Title: Forkhead box protein D2 (FOXD2) in Homo sapiens [O60548]

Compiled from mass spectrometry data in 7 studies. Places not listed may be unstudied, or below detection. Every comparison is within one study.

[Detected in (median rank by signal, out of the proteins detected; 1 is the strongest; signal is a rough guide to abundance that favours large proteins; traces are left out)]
* MD55A3 cells | rank 4200 of 7700 (1 study)
* NCI-H660 cells | rank 4900 of 9500 (1 study)
* HT-1080 cells | rank 6000 of 8900 (1 study)

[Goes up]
* erdafitinib-resistant vs parental — human JMSU1 bladder cancer cells — 1.6x (n=3)
* CTCF degradation by IAA (12 h) vs untreated — human SEM B-cell acute lymphoblastic leukemia cells carrying an auxin-inducible degron on CTCF — 2.2x (n=3)
* CTCF degradation by IAA (24 h) vs untreated — human SEM B-cell acute lymphoblastic leukemia cells carrying an auxin-inducible degron on CTCF — 2.8x (n=3)
* CTCF degradation by IAA (48 h) vs untreated — human SEM B-cell acute lymphoblastic leukemia cells carrying an auxin-inducible degron on CTCF — 3x (n=3)

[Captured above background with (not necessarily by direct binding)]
* EYA4-APEX vs cytosolic APEX — APEX proximity-labelling streptavidin pull-downs from human HEK293 cells expressing mu-opioid receptor — 4.8x (n=3)

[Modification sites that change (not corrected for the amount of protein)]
* S96 phosphorylation (O60548): MRTX1257 (24 h) vs DMSO — human NCI-H358 lung cancer cells — 1.5x higher (n=4)